**Bacillus subtilis wprA, Cell wall-associated protease**

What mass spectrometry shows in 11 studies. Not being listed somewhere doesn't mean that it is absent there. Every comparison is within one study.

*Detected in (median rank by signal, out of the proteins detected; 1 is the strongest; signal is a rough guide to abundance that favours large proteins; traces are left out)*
cultured cells [#210 of 1600 (7 studies, 46 to 760)]
pellicle biofilm [#280 of 2500 (1 study)]
spores and germinating cells [#720 of 1500 (1 study)]

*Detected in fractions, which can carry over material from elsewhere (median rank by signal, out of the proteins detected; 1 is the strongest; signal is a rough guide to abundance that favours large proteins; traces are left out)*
cultured cells, culture medium [#1 of 120 (1 study)]

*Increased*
3% ethanol (60 min) vs untreated — Bacillus subtilis PY79 wild-type cells — 1.7-fold (n=3)
3% ethanol (60 min) vs untreated, in stressosome deletion strain — Bacillus subtilis PY79 cells with clean deletion of rsbRA-rsbS and all other stressosome components — 3-fold (n=3)
3% ethanol (60 min) vs untreated, in rsbRA/rsbS stop-codon strain — Bacillus subtilis PY79 cells with stop codons in rsbRA and rsbS and deletion of other stressosome components — 4-fold (n=3)

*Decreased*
75 g/L surfactin (10 min) vs untreated — Bacillus subtilis strain 168 (KM0) cells grown in mineral salt medium — 1.9-fold (n=3)
1 mM diamide for 1 h vs untreated control — cytosolic proteins of Bacillus subtilis 168 trp+ grown in Belitsky minimal medium — 1.9-fold (n=3)
ymcA deletion vs wild type, 60 min after shift to 54 °C — Bacillus subtilis cultures grown in LB medium at 37 °C — 5-fold (n=3)
ymcA deletion vs wild type, late exponential phase — Bacillus subtilis 168 cells grown in LB — 2.7-fold (n=4)
20 h vs 8 h of biofilm growth — pellicle biofilm of Bacillus subtilis NCIB 3610 — 2.7-fold (n=3)
32 h vs 8 h of biofilm growth — pellicle biofilm of Bacillus subtilis NCIB 3610 — 1.9-fold (n=3)